Sus scrofa RPS7, 40S ribosomal protein S7

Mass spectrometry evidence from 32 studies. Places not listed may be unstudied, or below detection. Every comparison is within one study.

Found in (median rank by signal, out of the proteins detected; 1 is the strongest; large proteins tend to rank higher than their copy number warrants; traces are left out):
  pancreatic ductal organoids: rank 100 of 8300 (1 study)
  pancreas: rank 160 of 6500 (2 studies, 72 to 240)
  distal colon: rank 130 of 3200 (1 study)
  jejunum (Sus scrofa domesticus with Porcine epidemic diarrhea virus): rank 100 of 1300 (1 study)
  ileum: rank 200 of 3300 (1 study)
  stomach fundus: rank 180 of 2400 (1 study)
  pituitary gland: rank 300 of 6400 (1 study)
  cecum: rank 230 of 3500 (1 study)
  duodenum: rank 230 of 3500 (1 study)
  IPEC-J2 cells (Sus scrofa with Salmonella enterica): rank 180 of 2100 (1 study)
  small intestine submucosa: rank 150 of 1300 (1 study)
  jejunum: rank 150 of 1300 (1 study)
  peripheral blood mononuclear cells: rank 240 of 2800 (1 study)
  lung: rank 300 of 4600 (1 study)
  liver: rank 310 of 3700 (2 studies, 76 to 540)
  proximal colon: rank 320 of 3500 (1 study)
  longissimus dorsi muscle: rank 400 of 5100 (1 study)
  IPEC-J2 cells: rank 260 of 2000 (1 study)
  lung: rank 410 of 4200 (2 studies, 260 to 560)
  stomach pylorus: rank 370 of 3000 (1 study)
  airway leukocytes: rank 360 of 2400 (1 study)
  granulosa cells: rank 480 of 3700 (2 studies, 350 to 620)
  kidney: rank 480 of 3300 (1 study)
  lung lower lobe: rank 550 of 3200 (1 study)
  lung upper lobe: rank 560 of 2900 (1 study)
  bladder urothelium: rank 240 of 490 (1 study)
  vocal fold: rank 430 of 1600 (1 study)
  jejunum: rank 650 of 3500 (1 study)
  cerebral cortex: rank 810 of 4600 (1 study)
  endometrium: rank 900 of 5100 (1 study)
  anterior pituitary cells: rank 1000 of 6400 (1 study)
  breast: rank 630 of 2200 (1 study)
  heart left ventricle: rank 730 of 2400 (2 studies, 710 to 750)
  heart: rank 780 of 2400 (1 study)
  skeletal muscle: rank 830 of 1900 (2 studies, 470 to 1200)
  heart: rank 710 of 1400 (1 study)
  glomerulus: rank 790 of 1400 (1 study)
  caudate nucleus: rank 1600 of 5100 (1 study)

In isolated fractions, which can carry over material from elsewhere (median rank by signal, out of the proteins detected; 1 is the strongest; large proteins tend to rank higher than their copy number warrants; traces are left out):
  liver, microsomes: rank 63 of 1800 (1 study)
  liver, microsomes: rank 170 of 1600 (1 study)
  artery, decellularized extracellular matrix: rank 490 of 2400 (1 study)

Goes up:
  PEDV infection vs uninfected control [jejunum of 7-day-old piglets]: 1.5× (n=7)

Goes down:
  6 months vs 0 months old, large-body Lijiang pigs [longissimus dorsi muscle of large-body Lijiang pigs]: 2.1× (n=3)
  6 months vs 0 months old, small-body Lijiang pigs [longissimus dorsi muscle of small-body Lijiang pigs]: 1.9× (n=3)